## Tb927.10.6070 (universal minicircle sequence binding protein 1), Trypanosoma brucei

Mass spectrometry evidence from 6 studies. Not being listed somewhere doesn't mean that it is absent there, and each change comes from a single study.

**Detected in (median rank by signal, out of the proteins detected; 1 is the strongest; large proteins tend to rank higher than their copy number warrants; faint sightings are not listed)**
bloodstream form	rank 100 of 3900 (1 study)
cultured cells	rank 330 of 3700 (4 studies, 48 to 540)

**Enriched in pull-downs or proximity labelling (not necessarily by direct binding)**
anti-GFP pull-downs from procyclic-form Trypanosoma brucei brucei cells | eYFP-MVP1 pull-down vs untagged parental control, Triton X-100 high salt | 7.2× (n=3)